Sus scrofa TBL1X, F-box-like/WD repeat-containing protein TBL1X isoform a [K7GP27]

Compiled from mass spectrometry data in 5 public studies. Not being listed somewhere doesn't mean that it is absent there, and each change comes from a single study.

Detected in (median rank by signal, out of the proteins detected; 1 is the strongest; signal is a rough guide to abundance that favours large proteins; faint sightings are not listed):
endometrium  rank 2300 of 5100 (1 study)
lung  rank 2500 of 4200 (2 studies, 1400 to 3600)
pancreas  rank 3600 of 6000 (1 study)
liver  rank 3600 of 5600 (1 study)